## Serine aminopeptidase S33 domain-containing protein (TGGT1_286580) in Toxoplasma gondii

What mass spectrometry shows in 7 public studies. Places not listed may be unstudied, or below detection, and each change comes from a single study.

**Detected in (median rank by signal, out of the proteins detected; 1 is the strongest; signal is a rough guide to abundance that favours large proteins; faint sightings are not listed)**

tachyzoites [no. 110 of 4400 (3 studies, 33 to 130)]
cultured cells [no. 130 of 2600 (1 study)]

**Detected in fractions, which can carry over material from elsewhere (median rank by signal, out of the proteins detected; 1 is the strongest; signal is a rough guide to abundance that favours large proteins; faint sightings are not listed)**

tachyzoites, cytoskeleton [no. 100 of 980 (1 study)]

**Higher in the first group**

cultured human cells | Toxoplasma gondii infection vs uninfected | quantified only in infected (n=6)

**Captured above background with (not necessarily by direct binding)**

streptavidin pull-downs of biotinylated proteins from Toxoplasma gondii RH tachyzoites | TgTEP-TurboID vs wild type, 30 min biotin | quantified only in TgTEP-TurboID 30 min (n=3)